**Transcription factor Sp2 (SP2), Homo sapiens**

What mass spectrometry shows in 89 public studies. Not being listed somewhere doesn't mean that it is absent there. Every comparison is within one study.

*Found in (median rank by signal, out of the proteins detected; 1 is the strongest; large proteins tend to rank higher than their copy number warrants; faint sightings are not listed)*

  colorectal cancer organoids: rank 3300 of 6200 (1 study)
  Merkel cell carcinoma xenograft tumor (Homo sapiens with Mus musculus): rank 4600 of 11000 (1 study)
  OCI-AML3 cells: rank 3000 of 4300 (1 study)
  naive T cells: rank 3500 of 5400 (1 study)
  CD4+ T cells: rank 4300 of 7700 (2 studies, 3900 to 4700)
  memory T cells: rank 3700 of 5500 (1 study)
  Jurkat cells: rank 4400 of 8000 (2 studies, 3600 to 5200)
  OCI-Ly1 cells: rank 4400 of 7900 (1 study)
  MCF-7 cells: rank 4300 of 7400 (3 studies, 4000 to 5900)
  peripheral blood mononuclear cells: rank 4000 of 6300 (1 study)
  mammary xenograft tumor (Homo sapiens with Mus musculus): rank 4600 of 8100 (1 study)
  MM.1S cells: rank 4600 of 7600 (2 studies, 4500 to 4700)
  A375 cells: rank 4700 of 8000 (3 studies, 3700 to 5100)
  JJN-3 cells: rank 4900 of 8400 (1 study)
  MDA-MB-231 cells: rank 5300 of 9300 (3 studies, 4300 to 6100)
  iPSC-derived neuronal cells: rank 4800 of 7600 (1 study)
  induced pluripotent stem cells: rank 5200 of 8800 (2 studies, 4500 to 5900)
  CD34+ hematopoietic stem/progenitor cells: rank 4700 of 7000 (1 study)
  RKO cells: rank 4800 of 7300 (1 study)
  HMC3 cells: rank 5100 of 8200 (1 study)
  HEK293T cells: rank 5200 of 8100 (7 studies, 3400 to 6500)
  SK-N-BE(2) cells: rank 5000 of 7600 (1 study)
  embryonic stem cells: rank 5300 of 8300 (2 studies, 4500 to 6000)
  T-REx-293 cells: rank 5500 of 8900 (1 study)
  NCI-H929 cells: rank 5500 of 8500 (1 study)
  MV4-11 cells: rank 5100 of 7400 (1 study)
  colon organoids: rank 5200 of 7500 (1 study)
  RC-K8 cells: rank 5300 of 7800 (1 study)
  NCI-H660 cells: rank 5900 of 9500 (1 study)
  LS180 cells: rank 6300 of 11000 (1 study)
  iPSC-derived cardiomyocytes: rank 6400 of 11000 (1 study)
  SH-SY5Y cells: rank 5900 of 9500 (2 studies, 5800 to 6000)
  HCT116 cells: rank 5700 of 8500 (4 studies, 4500 to 6600)
  HEK293 cells: rank 5800 of 8900 (5 studies, 2600 to 7500)
  SNU-C5 cells: rank 5500 of 8000 (1 study)
  NALM-6 cells: rank 5700 of 8100 (1 study)
  COR-L24 cells: rank 5800 of 8500 (1 study)
  SNU-C5 cells (Homo sapiens with Escherichia coli): rank 6100 of 9100 (1 study)
  D283 Med cells: rank 6300 of 9600 (1 study)
  1321N1 cells: rank 7100 of 11000 (1 study)
  MDA-MB-468 cells: rank 7500 of 11000 (1 study)
  SK-MEL-28 cells: rank 7500 of 11000 (1 study)

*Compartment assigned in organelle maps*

  nucleus: NCI-H1975 cells, NCI-H2009 cells, Flp-In 293 cells, HEK293 cells, iNeurons
  high-density nucleosol, including ribosome: HCC827 cells, MCF7 cells

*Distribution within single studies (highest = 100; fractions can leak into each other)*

  MCF7 cells 100, LCC2 cells 78, HCC1954 cells 68, HCC70 cells 62, down to BT-549 cells 38
  HCC1419 cells 100, HCC1143 cells 79, MCF7 cells 78, SUM149PT cells 64, down to MDA-MB-157 cells 42
  fractions of neural stem cells: nucleus 100, whole 29, cytosol 18

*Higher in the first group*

  FACS-sorted erythroid cells from in vitro differentiation of human CD34+ hematopoietic stem and progenitor cells | polychromatophilic stage vs late basophilic stage | 1.5× (n=4)
  human fibroblast cells | Sendai virus (8 h) vs uninfected | 1.7× (n=2)
  human HEK293T cells | chronic heat stress 39 °C for 1 day vs 37 °C, wild type | 1.5× (n=3)
  human HFFF-TERT fibroblasts | MG132 (from 2 h after infection) vs no MG132, in vaccinia virus infection at 12 h | 1.4× (n=3)
  human induced pluripotent stem cells 201B7 vs human dermal fibroblasts HDF1388 in culture | iPSC 201B7 vs parental dermal fibroblasts | 4.2× (n=3)
  human induced pluripotent stem cells differentiated into keratinocytes in culture | passage 0 vs day 17 of differentiation | 1.7× (n=5)
  human KOLF2.1J iPSCs differentiated into neurons in culture | day 3 of neuronal differentiation vs undifferentiated iPSCs | 1.8× (n=5)
  human MCF7 breast cancer cells | tamoxifen-resistant (TAMR) vs parental, both serum-starved and unstimulated | 1.5× (n=3)

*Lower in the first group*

  human A375 melanoma cells | gemcitabine (20 nM, 24 h) vs untreated | 2× (n=3)
  human A375 melanoma cells | vemurafenib (24 h) vs untreated | 1.6× (n=3)
  human A375 melanoma cells | riboflavin-deficient vs 1 µM riboflavin medium, 144 h | 1.6× (n=5)
  adrenal gland tissue from children | adrenocortical tumour vs normal adrenal tissue | 1.7× (n=32)
  primary B cells isolated from human peripheral blood and cultured | EBV infection (2 days) vs uninfected | 1.4× (n=3)
  primary B cells isolated from human peripheral blood and cultured | EBV infection (4 days) vs uninfected | 2.7× (n=3)
  primary B cells isolated from human peripheral blood and cultured | EBV infection (7 days) vs uninfected | 2.9× (n=3)
  primary B cells isolated from human peripheral blood and cultured | EBV infection (14 days) vs uninfected | 3.2× (n=3)
  primary B cells isolated from human peripheral blood and cultured | EBV infection (28 days) vs uninfected | 3.2× (n=3)
  patient-derived GNS166 glioma stem cells cultured as adherent neural stem cell cultures | 5 µM FRB44 vs untreated | 1.9× (n=4)
  NP-40-insoluble fraction of human IMR90 lung fibroblasts | replicative senescent vs proliferative | 2.2× (n=4)
  NP-40-insoluble fraction of human IMR90 lung fibroblasts | replicative senescent vs proliferative, both ATP-supplemented | 2× (n=4)
  total lysate of human IMR90 lung fibroblasts | replicative senescent vs proliferative | 1.7× (n=4)
  proliferative early-passage human IMR90 lung fibroblasts | Inflachromene (5 days) vs untreated | 2.3× (n=3)
  proliferative early-passage human IMR90 lung fibroblasts | serum starvation (0.01% FBS, 1 day) vs complete medium | 2× (n=3)
  human induced pluripotent stem cells differentiated into keratinocytes in culture | day 17 of differentiation vs day 0 | 2.1× (n=5)
  human KOLF2.1J iPSCs differentiated into neurons in culture | day 14 of neuronal differentiation vs undifferentiated iPSCs | 1.6× (n=5)
  human KOLF2.1J iPSCs differentiated into neurons in culture | day 21 of neuronal differentiation vs undifferentiated iPSCs | 1.9× (n=5)
  human KOLF2.1J iPSCs differentiated into neurons in culture | day 28 of neuronal differentiation vs undifferentiated iPSCs | 1.8× (n=5)
  human MDA-MB-231 breast cancer cells | palbociclib (7 days) vs DMSO, in serum-containing medium | 2.1× (n=2)
  human MDA-MB-231 breast cancer cells | palbociclib (7 days) vs DMSO, serum-free medium for the last 24 h | 2.3× (n=3)
  human MDA-MB-231 breast cancer cells | WEHI-092 (6 h) vs DMSO | 1.5× (n=5)
  human PANC-1 pancreatic cancer cells | RMC-7977 (168 h) vs DMSO | 1.9× (n=3)
  human pancreatic ductal adenocarcinoma cells | sotorasib (5 days) vs DMSO | 2.4× (n=3)
  human pancreatic ductal adenocarcinoma cells | JWJ-01-306 (5 days) vs DMSO | 2.2× (n=3)
  human PaTu-8988T pancreatic cancer cells | 5 uM brequinar (24 h) vs DMSO | 1.3× (n=3)
  human naive pluripotent stem cells differentiated in 2D culture toward trophectoderm | 2% DMSO vs N2B27 medium without DMSO | 1.6×

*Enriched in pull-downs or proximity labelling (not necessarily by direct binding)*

  RNA pull-downs from nuclear extract of human cultured cells | unmodified AMANZI A RNA pull-down vs sense control RNA pull-down | 3.1× (n=3)
  anti-Strep pull-downs from human HEK293 Flp-In T-REx cells inducibly expressing SH-tagged bait | SH-SZT2 pull-down (starved) vs SH-GFP pull-down | quantified only in SZT2 starved (n=6)
  streptavidin pull-downs from human HEK293 cells | BirA*Flag-tLT330 pull-down vs BirA*Flag alone | 3.1× (n=3)
  anti-FLAG pull-downs from human HEK293T cells | FLAG-SCRIB pull-down vs control pull-down | quantified only in SCRIB bait (n=9)
  streptavidin pull-downs from human HEK293T cells transiently expressing BirA* fusion proteins | BirA*-PHF21A pull-down vs BirA*-NLS | 7.4× (n=3)
  anti-GFP pull-downs from human HEK293T cells transiently expressing GFP-fusion proteins | GFP-TRIB3 N-terminal deletion pull-down vs GFP alone | 5.6× (n=3)
  BioID streptavidin pull-downs from human HEK293T cells | TRMT112-BirA* pull-down vs eGFP-BirA* | quantified only in TRMT112 WT (n=5)
  streptavidin pull-downs of biotinylated proteins from human HEK293T cells expressing miniTurbo fusions | MAFG miniTurbo pull-down (DMSO) vs NLS-miniTurbo control | quantified only in MAFG DMSO (n=2)
  anti-FLAG/STREP affinity purifications from human HEK293T cells | FLAG-STREP-Elongin-C/MYC-Elongin-B pull-down vs FLAG-STREP empty vector pull-down | quantified only in Elongin-C bait (n=3)
  streptavidin pull-downs from human U2OS cell lines stably expressing TurboID constructs | TurboID-PML wild type vs TurboID alone | 7× (n=3)
  streptavidin pull-downs from human U2OS cell lines stably expressing TurboID constructs | TurboID-PML 3MAS mutant vs TurboID alone | 5.6× (n=3)

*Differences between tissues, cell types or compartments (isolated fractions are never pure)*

  Homo sapiens CD4+ T cells | nucleus vs cytosol, resting cells | 4× higher (n=3)
  human neural stem cells | nucleus vs whole cell input | 2.7× higher (n=4)
  human neural stem cells | nucleus vs cytosol | 4.4× higher (n=4)

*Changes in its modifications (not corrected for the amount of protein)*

  S235 phosphorylation (Q02086): human cardiac myocytes (HCM) in culture | 10% serum (10 min) vs untreated | 30× lower (n=4)
  S235 phosphorylation (Q02086): human ML-1 cells | 10% serum (10 min) vs untreated | 1.8× lower (n=4)
  S371 phosphorylation (Q02086): human BT-474 cells | 10% serum (10 min) vs untreated | 2.8× lower (n=4)
  S78 phosphorylation (Q02086): FACS-sorted erythroid cells from in vitro differentiation of human CD34+ hematopoietic stem and progenitor cells | orthochromatic stage vs polychromatophilic stage | 2.4× lower (n=4)
  S78 phosphorylation (Q02086): human HCT116 cells | Salmonella infection (30 min) vs uninfected | 2.2× lower (n=3)
  S78 phosphorylation (Q02086): human ML-1 cells | 10% serum (10 min) vs untreated | 2.4× lower (n=4)
  S78 phosphorylation (Q02086): human PANC-1 pancreatic carcinoma cells | vvDD-IL2 vaccinia virus infection vs mock | 2.6× lower (n=4)
  S78 phosphorylation (Q02086): human skin-derived mast cells cultured from skin | SCF (30 min) vs untreated | 2.5× higher (n=3)
  S78 phosphorylation (Q02086): human skin-derived mast cells cultured from foreskin tissue | SCF (30 min) vs untreated | 2.5× higher (n=3)
  S78 phosphorylation (Q02086): human U251 glioblastoma cells | 10 µM L41 (72 h) vs untreated | 1.7× higher (n=4)
  S78 phosphorylation (Q02086): human U251 glioblastoma cells | 10 µM ALGERNON (72 h) vs untreated | 1.5× higher (n=4)
  S78 phosphorylation (Q02086): human WM239a melanoma cells stably expressing BRAF V600E | trametinib (1 µM, 2 h) vs DMSO | 2.5× lower (n=4)
  T192 phosphorylation (Q02086): human BL-2 Burkitt lymphoma cells | 30 min anti-IgM stimulation vs unstimulated, both with DMSO solvent | 1.7× lower (n=2)
  T238 phosphorylation (Q02086): human cardiac myocytes (HCM) in culture | 10% serum (10 min) vs untreated | 2.4× higher (n=4)
  T238 phosphorylation (Q02086): human ML-1 cells | 10% serum (10 min) vs untreated | 2.2× higher (n=4)
  T550 phosphorylation (Q02086): human BL-2 Burkitt lymphoma cells | 30 min anti-IgM stimulation vs unstimulated, both with DMSO solvent | 2.2× lower (n=2)